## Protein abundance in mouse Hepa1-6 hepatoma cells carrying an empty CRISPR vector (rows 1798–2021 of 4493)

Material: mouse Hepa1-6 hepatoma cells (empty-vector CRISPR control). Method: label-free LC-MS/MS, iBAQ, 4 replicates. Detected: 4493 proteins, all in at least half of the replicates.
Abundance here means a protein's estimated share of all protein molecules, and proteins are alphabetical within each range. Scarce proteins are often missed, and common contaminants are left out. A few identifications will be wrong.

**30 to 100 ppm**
{"symbol": 256773297, "accession": 256773297, "description": "E3 ubiquitin-protein ligase MARCH5 isoform 1"}
{"symbol": "Aaas", "accession": "P58742", "description": "Aladin"}
{"symbol": "Aamp", "accession": 299473737, "description": "angio-associated migratory cell protein isoform 1"}
{"symbol": "Acp6", "accession": "Q8BP40", "description": "Lysophosphatidic acid phosphatase type 6"}
{"symbol": "Adpgk", "accession": "Q8VDL4", "description": "ADP-dependent glucokinase"}
{"symbol": "AI467606", "accession": 30725748, "description": "transmembrane protein C16orf54 homolog"}
{"symbol": "Akap10", "accession": "O88845", "description": "A-kinase anchor protein 10, mitochondrial"}
{"symbol": "Akap8", "accession": "Q9DBR0", "description": "A-kinase anchor protein 8"}
{"symbol": "Alg3", "accession": "Q8K2A8", "description": "Dol-P-Man:Man(5)GlcNAc(2)-PP-Dol alpha-1,3-mannosyltransferase"}
{"symbol": "Alkbh5", "accession": "Q3TSG4", "description": "RNA demethylase ALKBH5"}
{"symbol": "Arl2bp", "accession": "Q9D385", "description": "ADP-ribosylation factor-like protein 2-binding protein"}
{"symbol": "Atad1", "accession": "Q9D5T0", "description": "Outer mitochondrial transmembrane helix translocase"}
{"symbol": "Atl3", "accession": "Q91YH5", "description": "Atlastin-3"}
{"symbol": "Atp6v1b2", "accession": "P62814", "description": "V-type proton ATPase subunit B, brain isoform"}
{"symbol": "Bcl7c", "accession": "O08664", "description": "B-cell CLL/lymphoma 7 protein family member C"}
{"symbol": "Bid", "accession": "P70444", "description": "BH3-interacting domain death agonist"}
{"symbol": "Bst2", "accession": "Q8R2Q8", "description": "Bone marrow stromal antigen 2"}
{"symbol": "Camk1", "accession": "Q91YS8", "description": "Calcium/calmodulin-dependent protein kinase type 1"}
{"symbol": "Camk2d", "accession": "Q6PHZ2", "description": "Calcium/calmodulin-dependent protein kinase type II subunit delta"}
{"symbol": "Casp7", "accession": "P97864", "description": "Caspase-7"}
{"symbol": "Casp8", "accession": "O89110", "description": "Caspase-8"}
{"symbol": "Cbfb", "accession": "Q08024", "description": "Core-binding factor subunit beta"}
{"symbol": "Ccdc51", "accession": "Q3URS9", "description": "Mitochondrial potassium channel"}
{"symbol": "Ccdc9", "accession": "Q8VC31", "description": "Coiled-coil domain-containing protein 9"}
{"symbol": "Cd2ap", "accession": "Q9JLQ0", "description": "CD2-associated protein"}
{"symbol": "Cdk2", "accession": "P97377", "description": "Cyclin-dependent kinase 2"}
{"symbol": "Chordc1", "accession": "Q9D1P4", "description": "Cysteine and histidine-rich domain-containing protein 1"}
{"symbol": "Commd8", "accession": "Q9CZG3", "description": "COMM domain-containing protein 8"}
{"symbol": "Commd9", "accession": "Q8K2Q0", "description": "COMM domain-containing protein 9"}
{"symbol": "Copb2", "accession": "O55029", "description": "Coatomer subunit beta'"}
{"symbol": "Cops2", "accession": "P61202", "description": "COP9 signalosome complex subunit 2"}
{"symbol": "Creld2", "accession": "Q9CYA0", "description": "Protein disulfide isomerase Creld2"}
{"symbol": "Ctbp2", "accession": "P56546", "description": "C-terminal-binding protein 2"}
{"symbol": "Cutc", "accession": "Q9D8X1", "description": "Copper homeostasis protein cutC homolog"}
{"symbol": "Cwc27", "accession": "Q3TKY6", "description": "Spliceosome-associated protein CWC27 homolog"}
{"symbol": "Cyp1a1", "accession": "P00184", "description": "Cytochrome P450 1A1"}
{"symbol": "D15Ertd621e", "accession": 112817622, "description": "protein FAM91A1"}
{"symbol": "D2Wsu81e", "accession": 305682577, "description": "uncharacterized protein C9orf114 homolog"}
{"symbol": "Dap3", "accession": "Q9ER88", "description": "Small ribosomal subunit protein mS29"}
{"symbol": "Dcakd", "accession": "Q8BHC4", "description": "Dephospho-CoA kinase domain-containing protein"}
{"symbol": "Ddi2", "accession": "A2ADY9", "description": "Protein DDI1 homolog 2"}
{"symbol": "Ddx17", "accession": "Q501J6", "description": "Probable ATP-dependent RNA helicase DDX17"}
{"symbol": "Ddx59", "accession": "Q9DBN9", "description": "Probable ATP-dependent RNA helicase DDX59"}
{"symbol": "Dhx15", "accession": "O35286", "description": "ATP-dependent RNA helicase DHX15"}
{"symbol": "Dnajb11", "accession": "Q99KV1", "description": "DnaJ homolog subfamily B member 11"}
{"symbol": "Dnajb4", "accession": "Q9D832", "description": "DnaJ homolog subfamily B member 4"}
{"symbol": "Dnajc8", "accession": "Q6NZB0", "description": "DnaJ homolog subfamily C member 8"}
{"symbol": "Dohh", "accession": "Q99LN9", "description": "Deoxyhypusine hydroxylase"}
{"symbol": "Dvl2", "accession": "Q60838", "description": "Segment polarity protein dishevelled homolog DVL-2"}
{"symbol": "Eif2a", "accession": "Q8BJW6", "description": "Eukaryotic translation initiation factor 2A"}
{"symbol": "Emc8", "accession": "O70378", "description": "ER membrane protein complex subunit 8"}
{"symbol": "Eml4", "accession": "Q3UMY5", "description": "Echinoderm microtubule-associated protein-like 4"}
{"symbol": "Ethe1", "accession": "Q9DCM0", "description": "Persulfide dioxygenase ETHE1, mitochondrial"}
{"symbol": "Exosc8", "accession": "Q9D753", "description": "Exosome complex component RRP43"}
{"symbol": "Eya3", "accession": "P97480", "description": "Protein phosphatase EYA3"}
{"symbol": "Fam129b", "accession": 22122641, "description": "niban-like protein 1"}
{"symbol": "Fech", "accession": "P22315", "description": "Ferrochelatase, mitochondrial"}
{"symbol": "Fert2", "accession": 226054043, "description": "tyrosine-protein kinase Fer isoform a"}
{"symbol": "Fkbp11", "accession": "Q9D1M7", "description": "Peptidyl-prolyl cis-trans isomerase FKBP11"}
{"symbol": "Flna", "accession": "Q8BTM8", "description": "Filamin-A"}
{"symbol": "Fst", "accession": "P47931", "description": "Follistatin"}
{"symbol": "Fubp3", "accession": 224922832, "description": "far upstream element (FUSE) binding protein 3"}
{"symbol": "Gadd45gip1", "accession": "Q9CR59", "description": "Large ribosomal subunit protein mL64"}
{"symbol": "Galm", "accession": "Q8K157", "description": "Galactose mutarotase"}
{"symbol": "Ganab", "accession": "Q8BHN3", "description": "Neutral alpha-glucosidase AB"}
{"symbol": "Gch1", "accession": "Q05915", "description": "GTP cyclohydrolase 1"}
{"symbol": "Gid8", "accession": "Q9D7M1", "description": "Glucose-induced degradation protein 8 homolog"}
{"symbol": "Gls", "accession": "D3Z7P3", "description": "Glutaminase kidney isoform, mitochondrial"}
{"symbol": "Gm5633", "accession": 149262895, "description": "mRNA turnover protein 4 homolog isoform 2"}
{"symbol": "Gnl3", "accession": "Q8CI11", "description": "Guanine nucleotide-binding protein-like 3"}
{"symbol": "Gopc", "accession": "Q8BH60", "description": "Golgi-associated PDZ and coiled-coil motif-containing protein"}
{"symbol": "Gpd1l", "accession": "Q3ULJ0", "description": "Glycerol-3-phosphate dehydrogenase 1-like protein"}
{"symbol": "Grb7", "accession": "Q03160", "description": "Growth factor receptor-bound protein 7"}
{"symbol": "Gstm2", "accession": "P15626", "description": "Glutathione S-transferase Mu 2"}
{"symbol": "Gstm5", "accession": "P48774", "description": "Glutathione S-transferase Mu 5"}
{"symbol": "Gtf2f2", "accession": "Q8R0A0", "description": "General transcription factor IIF subunit 2"}
{"symbol": "Hadhb", "accession": "Q99JY0", "description": "Trifunctional enzyme subunit beta, mitochondrial"}
{"symbol": "Hdgfrp2", "accession": 6680201, "description": "hepatoma-derived growth factor-related protein 2"}
{"symbol": "Hexim1", "accession": "Q8R409", "description": "Protein HEXIM1"}
{"symbol": "Hnrnph3", "accession": 119637823, "description": "heterogeneous nuclear ribonucleoprotein H3"}
{"symbol": "Hnrnpul2", "accession": "Q00PI9", "description": "Heterogeneous nuclear ribonucleoprotein U-like protein 2"}
{"symbol": "Hnrpll", "accession": 110347535, "description": "heterogeneous nuclear ribonucleoprotein L-like"}
{"symbol": "Hsd17b4", "accession": "P51660", "description": "Peroxisomal multifunctional enzyme type 2"}
{"symbol": "Hspb11", "accession": 110625938, "description": "heat shock protein beta-11"}
{"symbol": "Htatip2", "accession": "Q9Z2G9", "description": "Protein HTATIP2"}
{"symbol": "Hyou1", "accession": "Q9JKR6", "description": "Hypoxia up-regulated protein 1"}
{"symbol": "Idh3b", "accession": 18700024, "description": "isocitrate dehydrogenase 3, beta subunit"}
{"symbol": "Igf2bp3", "accession": "Q9CPN8", "description": "Insulin-like growth factor 2 mRNA-binding protein 3"}
{"symbol": "Impad1", "accession": 29244210, "description": "inositol monophosphatase 3"}
{"symbol": "Ints12", "accession": "Q9D168", "description": "Integrator complex subunit 12"}
{"symbol": "Ipo9", "accession": "Q91YE6", "description": "Importin-9"}
{"symbol": "Ist1", "accession": "Q9CX00", "description": "IST1 homolog"}
{"symbol": "Isy1", "accession": "Q69ZQ2", "description": "Pre-mRNA-splicing factor ISY1 homolog"}
{"symbol": "Ivd", "accession": "Q9JHI5", "description": "Isovaleryl-CoA dehydrogenase, mitochondrial"}
{"symbol": "Kctd12", "accession": "Q6WVG3", "description": "BTB/POZ domain-containing protein KCTD12"}
{"symbol": "Krt20", "accession": "Q9D312", "description": "Keratin, type I cytoskeletal 20"}
{"symbol": "LOC100045848", "accession": 149271901, "description": "protein BUD31 homolog isoform 2"}
{"symbol": "LOC100046684", "accession": 149274885, "description": "ES1 protein homolog, mitochondrial-like isoform 1"}
{"symbol": "Mak16", "accession": "Q8BGS0", "description": "Protein MAK16 homolog"}
{"symbol": "Map2k1", "accession": "P31938", "description": "Dual specificity mitogen-activated protein kinase kinase 1"}
{"symbol": "Mcm4", "accession": "P49717", "description": "DNA replication licensing factor MCM4"}
{"symbol": "Mcm5", "accession": "P49718", "description": "DNA replication licensing factor MCM5"}
{"symbol": "Med22", "accession": "Q62276", "description": "Mediator of RNA polymerase II transcription subunit 22"}
{"symbol": "Med4", "accession": "Q9CQA5", "description": "Mediator of RNA polymerase II transcription subunit 4"}
{"symbol": "Memo1", "accession": "Q91VH6", "description": "Protein MEMO1"}
{"symbol": "Mff", "accession": "Q6PCP5", "description": "Mitochondrial fission factor"}
{"symbol": "Mob4", "accession": "Q6PEB6", "description": "MOB-like protein phocein"}
{"symbol": "Mpc2", "accession": "Q9D023", "description": "Mitochondrial pyruvate carrier 2"}
{"symbol": "Mpp1", "accession": "P70290", "description": "55 kDa erythrocyte membrane protein"}
{"symbol": "Mpst", "accession": "Q99J99", "description": "3-mercaptopyruvate sulfurtransferase"}
{"symbol": "Mrpl10", "accession": "Q3TBW2", "description": "Large ribosomal subunit protein uL10m"}
{"symbol": "Mrpl23", "accession": "O35972", "description": "Large ribosomal subunit protein uL23m"}
{"symbol": "Mrps10", "accession": "Q80ZK0", "description": "Small ribosomal subunit protein uS10m"}
{"symbol": "Mrps2", "accession": "Q924T2", "description": "Small ribosomal subunit protein uS2m"}
{"symbol": "Mrps23", "accession": "Q8VE22", "description": "Small ribosomal subunit protein mS23"}
{"symbol": "Mrps7", "accession": "Q80X85", "description": "Small ribosomal subunit protein uS7m"}
{"symbol": "Msrb3", "accession": "Q8BU85", "description": "Methionine-R-sulfoxide reductase B3, mitochondrial"}
{"symbol": "Mta2", "accession": "Q9R190", "description": "Metastasis-associated protein MTA2"}
{"symbol": "Myh9", "accession": "Q8VDD5", "description": "Myosin-9"}
{"symbol": "Napa", "accession": "Q9DB05", "description": "Alpha-soluble NSF attachment protein"}
{"symbol": "Napg", "accession": "Q9CWZ7", "description": "Gamma-soluble NSF attachment protein"}
{"symbol": "Ncoa5", "accession": "Q91W39", "description": "Nuclear receptor coactivator 5"}
{"symbol": "Ndufa10", "accession": "Q99LC3", "description": "NADH dehydrogenase [ubiquinone] 1 alpha subcomplex subunit 10, mitochondrial"}
{"symbol": "Ndufa5", "accession": "Q9CPP6", "description": "NADH dehydrogenase [ubiquinone] 1 alpha subcomplex subunit 5"}
{"symbol": "Ndufb8", "accession": "Q9D6J5", "description": "NADH dehydrogenase [ubiquinone] 1 beta subcomplex subunit 8, mitochondrial"}
{"symbol": "Ndufs1", "accession": "Q91VD9", "description": "NADH-ubiquinone oxidoreductase 75 kDa subunit, mitochondrial"}
{"symbol": "Ndufs2", "accession": "Q91WD5", "description": "NADH dehydrogenase [ubiquinone] iron-sulfur protein 2, mitochondrial"}
{"symbol": "Ndufv3", "accession": "Q8BK30", "description": "NADH dehydrogenase [ubiquinone] flavoprotein 3, mitochondrial"}
{"symbol": "Nit2", "accession": "Q9JHW2", "description": "Omega-amidase NIT2"}
{"symbol": "Nob1", "accession": "Q8BW10", "description": "RNA-binding protein NOB1"}
{"symbol": "Nop16", "accession": "Q9CPT5", "description": "Nucleolar protein 16"}
{"symbol": "Npepl1", "accession": "Q6NSR8", "description": "Probable aminopeptidase NPEPL1"}
{"symbol": "Nsdhl", "accession": "Q9R1J0", "description": "Sterol-4-alpha-carboxylate 3-dehydrogenase, decarboxylating"}
{"symbol": "Nudcd1", "accession": "Q6PIP5", "description": "NudC domain-containing protein 1"}
{"symbol": "Nup43", "accession": "P59235", "description": "Nucleoporin Nup43"}
{"symbol": "Nup50", "accession": "Q9JIH2", "description": "Nuclear pore complex protein Nup50"}
{"symbol": "Nup88", "accession": "Q8CEC0", "description": "Nuclear pore complex protein Nup88"}
{"symbol": "Pabpc4", "accession": 34419622, "description": "polyadenylate-binding protein 4 isoform 1"}
{"symbol": "Padi4", "accession": "Q9Z183", "description": "Protein-arginine deiminase type-4"}
{"symbol": "Pcdh1", "accession": 34328319, "description": "protocadherin-1 precursor"}
{"symbol": "Pdhx", "accession": "Q8BKZ9", "description": "Pyruvate dehydrogenase protein X component, mitochondrial"}
{"symbol": "Pdlim2", "accession": "Q8R1G6", "description": "PDZ and LIM domain protein 2"}
{"symbol": "Pef1", "accession": "Q8BFY6", "description": "Peflin"}
{"symbol": "Pepd", "accession": "Q11136", "description": "Xaa-Pro dipeptidase"}
{"symbol": "Pex11b", "accession": "Q9Z210", "description": "Peroxisomal membrane protein 11B"}
{"symbol": "Phf10", "accession": "Q9D8M7", "description": "PHD finger protein 10"}
{"symbol": "Pi4k2b", "accession": "Q8CBQ5", "description": "Phosphatidylinositol 4-kinase type 2-beta"}
{"symbol": "Plekhf2", "accession": "Q91WB4", "description": "Pleckstrin homology domain-containing family F member 2"}
{"symbol": "Pold3", "accession": "Q9EQ28", "description": "DNA polymerase delta subunit 3"}
{"symbol": "Polr2c", "accession": "P97760", "description": "DNA-directed RNA polymerase II subunit RPB3"}
{"symbol": "Polr2g", "accession": "P62488", "description": "DNA-directed RNA polymerase II subunit RPB7"}
{"symbol": "Polr2i", "accession": "P60898", "description": "DNA-directed RNA polymerase II subunit RPB9"}
{"symbol": "Ppil4", "accession": "Q9CXG3", "description": "Peptidyl-prolyl cis-trans isomerase-like 4"}
{"symbol": "Ppm1b", "accession": "P36993", "description": "Protein phosphatase 1B"}
{"symbol": "Ppp1r8", "accession": "Q8R3G1", "description": "Nuclear inhibitor of protein phosphatase 1"}
{"symbol": "Ppp4r2", "accession": "Q0VGB7", "description": "Serine/threonine-protein phosphatase 4 regulatory subunit 2"}
{"symbol": "Ppp5c", "accession": "Q60676", "description": "Serine/threonine-protein phosphatase 5"}
{"symbol": "Prcc", "accession": 15809012, "description": "papillary renal cell carcinoma translocation-associated gene product"}
{"symbol": "Prkaa1", "accession": "Q5EG47", "description": "5'-AMP-activated protein kinase catalytic subunit alpha-1"}
{"symbol": "Prpf38b", "accession": "Q80SY5", "description": "Pre-mRNA-splicing factor 38B"}
{"symbol": "Prps1", "accession": "Q9D7G0", "description": "Ribose-phosphate pyrophosphokinase 1"}
{"symbol": "Psmb10", "accession": "O35955", "description": "Proteasome subunit beta type-10"}
{"symbol": "Psmd2", "accession": "Q8VDM4", "description": "26S proteasome non-ATPase regulatory subunit 2"}
{"symbol": "Psrc1", "accession": "Q9D0P7", "description": "Proline/serine-rich coiled-coil protein 1"}
{"symbol": "Pygb", "accession": "Q8CI94", "description": "Glycogen phosphorylase, brain form"}
{"symbol": "Qdpr", "accession": "Q8BVI4", "description": "Dihydropteridine reductase"}
{"symbol": "Rad18", "accession": "Q9QXK2", "description": "E3 ubiquitin-protein ligase RAD18"}
{"symbol": "Rap1a", "accession": "P62835", "description": "Ras-related protein Rap-1A"}
{"symbol": "Rap2b", "accession": "P61226", "description": "Ras-related protein Rap-2b"}
{"symbol": "Rbm14", "accession": "Q8C2Q3", "description": "RNA-binding protein 14"}
{"symbol": "Rbm22", "accession": "Q8BHS3", "description": "Pre-mRNA-splicing factor RBM22"}
{"symbol": "Rfc4", "accession": "Q99J62", "description": "Replication factor C subunit 4"}
{"symbol": "Rnaseh2a", "accession": "Q9CWY8", "description": "Ribonuclease H2 subunit A"}
{"symbol": "Rnmt", "accession": "Q9D0L8", "description": "mRNA cap guanine-N(7) methyltransferase"}
{"symbol": "Rp2h", "accession": 19526820, "description": "protein XRP2"}
{"symbol": "Rpa1", "accession": "Q8VEE4", "description": "Replication protein A 70 kDa DNA-binding subunit"}
{"symbol": "Rrbp1", "accession": "Q99PL5", "description": "Ribosome-binding protein 1"}
{"symbol": "Rrm1", "accession": "P07742", "description": "Ribonucleoside-diphosphate reductase large subunit"}
{"symbol": "Scaf11", "accession": 117647277, "description": "splicing factor, arginine/serine-rich 2, interacting protein"}
{"symbol": "Seh1l", "accession": "Q8R2U0", "description": "Nucleoporin SEH1"}
{"symbol": "Serpinb8", "accession": "O08800", "description": "Serpin B8"}
{"symbol": "Sf3b3", "accession": "Q921M3", "description": "Splicing factor 3B subunit 3"}
{"symbol": "Sgpl1", "accession": "Q8R0X7", "description": "Sphingosine-1-phosphate lyase 1"}
{"symbol": "Slc25a22", "accession": "Q9D6M3", "description": "Mitochondrial glutamate carrier 1"}
{"symbol": "Slc29a1", "accession": "Q9JIM1", "description": "Equilibrative nucleoside transporter 1"}
{"symbol": "Slc39a7", "accession": "Q31125", "description": "Zinc transporter SLC39A7"}
{"symbol": "Slc4a7", "accession": "Q8BTY2", "description": "Sodium bicarbonate cotransporter 3"}
{"symbol": "Slc6a6", "accession": "O35316", "description": "Sodium- and chloride-dependent taurine transporter"}
{"symbol": "Sltm", "accession": "Q8CH25", "description": "SAFB-like transcription modulator"}
{"symbol": "Smad4", "accession": "P97471", "description": "Mothers against decapentaplegic homolog 4"}
{"symbol": "Smarce1", "accession": "O54941", "description": "SWI/SNF-related matrix-associated actin-dependent regulator of chromatin subfamily E member 1"}
{"symbol": "Spry4", "accession": "Q9WTP2", "description": "Protein sprouty homolog 4"}
{"symbol": "Srp19", "accession": "Q9D7A6", "description": "Signal recognition particle 19 kDa protein"}
{"symbol": "Srrt", "accession": "Q99MR6", "description": "Serrate RNA effector molecule homolog"}
{"symbol": "Stom", "accession": "P54116", "description": "Stomatin"}
{"symbol": "Stub1", "accession": "Q9WUD1", "description": "E3 ubiquitin-protein ligase CHIP"}
{"symbol": "Supt16h", "accession": "Q920B9", "description": "FACT complex subunit SPT16"}
{"symbol": "Sypl", "accession": 41282044, "description": "synaptophysin-like protein 1 isoform 2"}
{"symbol": "Tcof1", "accession": "O08784", "description": "Treacle protein"}
{"symbol": "Tmem33", "accession": "Q9CR67", "description": "Transmembrane protein 33"}
{"symbol": "Tmtc3", "accession": "Q8BRH0", "description": "Protein O-mannosyl-transferase TMTC3"}
{"symbol": "Tssc4", "accession": "Q9JHE7", "description": "U5 small nuclear ribonucleoprotein TSSC4"}
{"symbol": "Ttc33", "accession": "Q9D6K7", "description": "Tetratricopeptide repeat protein 33"}
{"symbol": "Ttc4", "accession": "Q8R3H9", "description": "Tetratricopeptide repeat protein 4"}
{"symbol": "Ttc9c", "accession": "Q810A3", "description": "Tetratricopeptide repeat protein 9C"}
{"symbol": "Uba5", "accession": "Q8VE47", "description": "Ubiquitin-like modifier-activating enzyme 5"}
{"symbol": "Ube2e3", "accession": "P52483", "description": "Ubiquitin-conjugating enzyme E2 E3"}
{"symbol": "Ubxn7", "accession": "Q6P5G6", "description": "UBX domain-containing protein 7"}
{"symbol": "Unc119b", "accession": "Q8C4B4", "description": "Protein unc-119 homolog B"}
{"symbol": "Uqcrq", "accession": "Q9CQ69", "description": "Cytochrome b-c1 complex subunit 8"}
{"symbol": "Vps4b", "accession": "P46467", "description": "Vacuolar protein sorting-associated protein 4B"}
{"symbol": "Wdr18", "accession": "Q4VBE8", "description": "WD repeat-containing protein 18"}
{"symbol": "Wdr45l", "accession": 27229002, "description": "WD repeat domain phosphoinositide-interacting protein 3"}
{"symbol": "Wdr82", "accession": "Q8BFQ4", "description": "WD repeat-containing protein 82"}
{"symbol": "Wipf1", "accession": "Q8K1I7", "description": "WAS/WASL-interacting protein family member 1"}
{"symbol": "Yrdc", "accession": "Q3U5F4", "description": "Threonylcarbamoyl-AMP synthase"}
{"symbol": "Ythdf1", "accession": "P59326", "description": "YTH domain-containing family protein 1"}
{"symbol": "Zc3h15", "accession": "Q3TIV5", "description": "Zinc finger CCCH domain-containing protein 15"}
{"symbol": "Zc3h8", "accession": "Q9JJ48", "description": "Zinc finger CCCH domain-containing protein 8"}
{"symbol": "Zcrb1", "accession": "Q9CZ96", "description": "Zinc finger CCHC-type and RNA-binding motif-containing protein 1"}
{"symbol": "Zfand6", "accession": "Q9DCH6", "description": "AN1-type zinc finger protein 6"}
{"symbol": "Zfp593", "accession": 154759288, "description": "zinc finger protein 593"}
{"symbol": "Zfp622", "accession": 21362307, "description": "zinc finger protein 622"}
{"symbol": "Zranb2", "accession": "Q9R020", "description": "Zinc finger Ran-binding domain-containing protein 2"}